== Proteome of human HEK293T cells transfected with an empty expression vector [1-441 of 5293] ==

HEK293T cells, a human embryonic kidney-derived line that carries the SV40 large T antigen and transfects efficiently, were transfected with an empty vector. This culture is the control for a panel of cells each expressing a single V5-tagged SARS-CoV-2 protein. Whole cells were lysed and digested, and proteins were quantified by label-free mass spectrometry.

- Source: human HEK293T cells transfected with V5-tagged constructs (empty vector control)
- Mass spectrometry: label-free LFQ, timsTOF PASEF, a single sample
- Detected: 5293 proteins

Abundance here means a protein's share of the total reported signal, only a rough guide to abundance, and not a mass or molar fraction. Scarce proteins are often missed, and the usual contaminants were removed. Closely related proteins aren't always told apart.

Rank	Gene	Amount (ppm)
1	H2AC11/H2AC14/H2AJ/…	14000
2	H3-3A/H3-4	11000
3	H2BC13/H2BC9/H2BC15/…	7000
4	H4C1	6000
5	H1-2/H1-4/H1-3/…	5900
6	ACTG1	5400
7	NPM1	5000
8	HSPD1	4800
9	GAPDH	4600
10	ACTA1/ACTC1/ACTA2/…	4100
11	HSP90AA1	4000
12	TUBB4B	3900
13	HSPA1A/HSPA1B	3900
14	H2AZ2/H2AZ1	3800
15	H3-7	3700
16	CFL1	3600
17	EEF1A1/EEF1A1P5	3300
18	SOD1	3300
19	HSPA8	3200
20	HSP90AB1	3100
21	MDH2	3000
22	PPIA	2900
23	HMGB1/HMGB1P1	2900
24	ENO1	2900
25	PTBP1	2800
26	HNRNPA2B1	2800
27	HNRNPH1	2700
28	RPL6	2600
29	CALR	2600
30	HNRNPU	2600
31	TCP1	2600
32	DLD	2600
33	HNRNPK	2500
34	H2BC3/H2BC21/H2BC17/…	2500
35	PRDX6	2500
36	RPS13	2500
37	XRCC6	2500
38	RPLP0	2500
39	MATR3	2500
40	EIF5A/EIF5AL1/EIF5A2	2400
41	AHCY	2400
42	RPS27A/UBC/UBB	2300
43	VIM	2300
44	TPI1	2300
45	NME2	2200
46	HNRNPF	2200
47	LDHB	2200
48	SNRPD1	2200
49	EEF2	2100
50	STIP1	2100
51	EEF1G	2000
52	CKB	2000
53	RPL8	2000
54	PRDX1	1900
55	TAGLN2	1800
56	RPLP2	1800
57	RPL4	1800
58	CCT3	1800
59	ATP5F1B	1800
60	YWHAE	1800
61	RPS5	1800
62	SLC25A5	1800
63	TXN	1800
64	HMGB2	1700
65	HNRNPC	1700
66	UBA1	1700
67	FASN	1700
68	RPL5	1700
69	AHSA1	1700
70	DDX39B	1700
71	ALDOA	1700
72	HNRNPA1/HNRNPA1L2	1700
73	PABPC1	1700
74	HNRNPL	1700
75	SNRPD2	1700
76	NAP1L1	1600
77	EIF4A1	1600
78	ALYREF	1600
79	CANX	1600
80	HSPH1	1600
81	LDHA	1600
82	PKM	1600
83	TUBA1B	1600
84	PHGDH	1500
85	GSPT2	1500
86	DDX17	1500
87	MACROH2A1	1500
88	HNRNPD	1500
89	KHDRBS1	1500
90	DDX5	1500
91	HNRNPM	1500
92	CCT2	1500
93	MIF	1400
94	ILF3	1400
95	SFPQ	1400
96	VCL	1400
97	PHB1	1400
98	RPL10A	1400
99	HSP90B1	1400
100	NASP	1400
101	IMPDH2	1400
102	LUC7L2	1400
103	DPYSL5	1300
104	RPL3	1300
105	FKBP3	1300
106	KPNB1	1300
107	ACTN4	1300
108	PTGES3	1300
109	ASNS	1300
110	PGK1	1300
111	CCT5	1300
112	PLS3	1300
113	RPLP1	1300
114	NCL	1200
115	COPA	1200
116	RPS12	1200
117	GANAB	1200
118	CCT4	1200
119	EIF4A3	1200
120	RPL27	1200
121	GLO1	1200
122	PRDX4	1200
123	XRCC5	1200
124	PDIA6	1200
125	MYL6	1200
126	ACTR3	1200
127	HSPA9	1200
128	RPS27	1200
129	HADH	1200
130	RPS3A	1200
131	KPNA2	1200
132	PGAM1	1200
133	SERBP1	1200
134	SND1	1200
135	LRRC59	1200
136	ATAD2B	1100
137	NOLC1	1100
138	YARS1	1100
139	PRDX2	1100
140	APEX1	1100
141	HNRNPA3	1100
142	P4HB	1100
143	CAP1	1100
144	PRPF19	1100
145	CCT6A	1100
146	MT-CO2	1100
147	ATP1A1	1100
148	PRPS1	1100
149	RPS2	1100
150	SET/SETSIP	1100
151	TUBB	1100
152	TUBB8/TUBB8B	1100
153	PARP1	1100
154	DDX3X	1000
155	HSPA5	1000
156	RPN1	1000
157	PSMA7/PSMA8	1000
158	DHX9	1000
159	VCP	1000
160	RPL15	1000
161	HNRNPA0	1000
162	HMCES	1000
163	IPO5	1000
164	LRPPRC	1000
165	SLIRP	1000
166	DDX21	1000
167	YWHAZ	1000
168	SSR4	990
169	ACAT1	980
170	BSG	980
171	YWHAB	980
172	C1QBP	970
173	CRKL	970
174	GTPBP4	960
175	MYH9	960
176	RPS20	950
177	SRSF1	950
178	ACLY	950
179	CBX3	940
180	CLTC	940
181	LMNB1	940
182	RPS29	930
183	PDIA4	930
184	RPL17	930
185	CS	920
186	PDIA3	920
187	SLC16A1	920
188	EIF3M	910
189	UCHL1	910
190	RPL32	890
191	YBX1	890
192	CCT8	890
193	CDC42	880
194	EEF1B2	880
195	EIF3I	880
196	USP19	870
197	CYB5R3	860
198	RTN4	860
199	CSE1L	860
200	ST13/ST13P4/ST13P5	860
201	RPS18	850
202	GDI2	840
203	ATIC	830
204	RPL23A	830
205	GSTP1	820
206	RBMX	820
207	TPT1	820
208	TUFM	820
209	ABRACL	810
210	ANXA6	810
211	RCC2	810
212	HSPA4	810
213	RPS7	810
214	PRPF8	800
215	OAT	800
216	MTPN	800
217	ALDH2	800
218	U2AF2	800
219	HPRT1	790
220	OLA1	790
221	STRAP	790
222	PSMB5	790
223	BCLAF1	780
224	FAF2	780
225	SRSF3	780
226	GSTM2	770
227	NUTF2	770
228	SUMO2/SUMO4	770
229	ALDH18A1	770
230	BANF1	770
231	COX5A	760
232	MRPL10	760
233	RPN2	760
234	PCNA	760
235	DDX46	760
236	ESD	750
237	YWHAQ	750
238	RANBP1	750
239	SPTAN1	750
240	XPO1	750
241	NOP58	750
242	ATP5F1A	740
243	GPI	740
244	ETFA	730
245	MTHFD1	730
246	ACADM	730
247	RCC1	730
248	ELAVL1	730
249	DHX15	730
250	GOT1	720
251	RAN	720
252	TRA2B	720
253	SYNCRIP	720
254	PPP1CA/PPP1CC	720
255	PPIB	720
256	FDPS	720
257	UBE2L3/UBE2L5	720
258	UBAP2L	720
259	TMED10	710
260	CYCS	710
261	SF3B5	710
262	SAFB	710
263	BCCIP	710
264	ACIN1	710
265	COX4I1	700
266	EZR	700
267	IDH2	700
268	RPS9	700
269	SNRPD3	690
270	RBBP7	690
271	RPL7	690
272	BTF3	690
273	PCBP2	690
274	RTCB	690
275	CCT7	690
276	ANP32A	690
277	CBX5	690
278	RPL18	680
279	HINT1	680
280	SRSF9	680
281	STOML2	680
282	RSL1D1	680
283	SNRNP200	670
284	MDC1	670
285	RPL12	670
286	TPM3	670
287	SNRNP70	660
288	SFXN1	660
289	AK2	660
290	AQR	660
291	TKT	660
292	HSD17B10	660
293	NONO	650
294	PHB2	650
295	PTCD1/ATP5MF	650
296	PSMC4	650
297	DNAJA1	650
298	RPS4X	650
299	RPS17	650
300	DDX1	650
301	SUMO1/SUMO1P1	640
302	RCN1	640
303	RPL7A	640
304	SRRM2	640
305	TXNDC5	640
306	PSMD2	640
307	PDCD5	640
308	API5	640
309	PA2G4	630
310	GNB1	630
311	EIF4H	630
312	CPNE1	630
313	PFN1	630
314	PSMA5	630
315	PSMB1	620
316	PSMC6	620
317	AGK	620
318	NDUFB6	620
319	PRKCSH	620
320	PNP	620
321	TARS1	620
322	VAPB	610
323	CHORDC1	610
324	LAMP2	610
325	USP39	610
326	ACAT2	600
327	HNRNPR	600
328	BTF3L4	600
329	TOP2A	600
330	UMPS	600
331	RAB1B/RAB1C	600
332	ARL6IP1	600
333	RACK1	590
334	SARS1	590
335	PPP2R1A	590
336	EFTUD2	590
337	ANXA5	590
338	EIF6	580
339	KHSRP	580
340	NUMA1	580
341	TMED2	580
342	PAICS	580
343	FBL	580
344	G3BP1	570
345	ILF2	570
346	ANXA2/ANXA2P2	570
347	WDR43	570
348	PPA1	570
349	FAM162A	570
350	CELF1	570
351	XRN2	570
352	EIF3C/EIF3CL	570
353	PCMT1	560
354	RPS3	560
355	FEN1	560
356	ARPC1A	550
357	RANBP2	550
358	DYNC1H1	550
359	SLC25A13	550
360	SCP2	550
361	EIF3H	550
362	ANP32E	550
363	EEF1D	550
364	PRDX3	540
365	MARS1	540
366	AP1B1	540
367	LMNA	540
368	RAB11B	540
369	GART	540
370	CKAP4	540
371	NUP62	540
372	ERH	540
373	PRKDC	530
374	LMNB2	530
375	EIF2S1	530
376	EIF4G1	530
377	RFC3	530
378	AURKB	530
379	YWHAG	520
380	CAND1	520
381	RPL21	520
382	EML4	520
383	SF3B1	520
384	AIFM1	520
385	MARCKS	520
386	HACD3	520
387	IGF2BP1	520
388	UQCRC1	510
389	EPRS1	510
390	APRT	510
391	GNB2	510
392	TADA2A	510
393	SRP14	510
394	FUBP1	510
395	SSRP1	510
396	SEPTIN7	510
397	RPL10	500
398	FLNA	500
399	PYCR2	500
400	EPB41L2	500
401	ZZEF1	500
402	RTN3	500
403	TOP1	500
404	SNRPB/SNRPN	500
405	TPM4	500
406	ATP5PB	490
407	EIF1	490
408	TALDO1	490
409	NAA15	490
410	SDHA	490
411	LTA4H	490
412	ATP5F1C	490
413	EIF3F	490
414	LSM4	490
415	HNRNPH3	490
416	DKC1	490
417	DDX39A	490
418	PGD	480
419	GARS1	480
420	PARK7	480
421	MCM5	480
422	RPL9	480
423	CALM3/CALM2/CALM1	480
424	ACO2	480
425	LAP3	480
426	EIF1AX/EIF1AY	480
427	GGH	480
428	PSMD6	470
429	NSUN3	470
430	PDCD6IP	470
431	BCAS2	470
432	IPO7	470
433	IGF2BP3	470
434	PSMA2	470
435	CAD	470
436	MRPL47	470
437	RANGAP1	470
438	FKBP4	470
439	CALU	470
440	CPSF6	470
441	GNAI2	470

Core histones, cytoplasmic actin, nucleophosmin, heat shock chaperones (HSP60, HSP70, HSP90) and glycolytic enzymes such as GAPDH, enolase and triosephosphate isomerase lead the list, as expected for a whole-cell lysate of a fast-growing line.